Title: Pseudomonas putida Arginine N-succinyltransferase, subunit alpha (astA-II)

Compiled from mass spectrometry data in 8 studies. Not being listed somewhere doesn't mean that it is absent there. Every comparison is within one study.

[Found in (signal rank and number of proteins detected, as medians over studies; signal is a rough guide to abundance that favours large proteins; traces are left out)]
cultured cells  no. 1200 of 2100 (8 studies, middle half 1100 to 1200)

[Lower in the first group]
isoprenol vs no isoprenol, in Pseudomonas putida KT2440 strain HGL0638 cultured in M9 glucose medium: 1.9x (n=3)
isoprenol vs no isoprenol, in Pseudomonas putida KT2440 strain HGL0640 cultured in M9 glucose medium: 1.9x (n=3)
CRISPRi PP_0368+PP_0528+PP_0812 vs control strain, in Pseudomonas putida KT2440 CRISPRi strains engineered for isoprenol production: 2.3x (n=3)
CRISPRi PP_0368+PP_0751+PP_0812 vs control strain, in Pseudomonas putida KT2440 CRISPRi strains engineered for isoprenol production: 1.9x (n=3)
CRISPRi PP_0368+PP_0751+PP_0813 vs control strain, in Pseudomonas putida KT2440 CRISPRi strains engineered for isoprenol production: 1.8x (n=3)
CRISPRi PP_0368+PP_0812+PP_0814 vs control strain, in Pseudomonas putida KT2440 CRISPRi strains engineered for isoprenol production: 1.7x (n=3); this study has 4 more such comparisons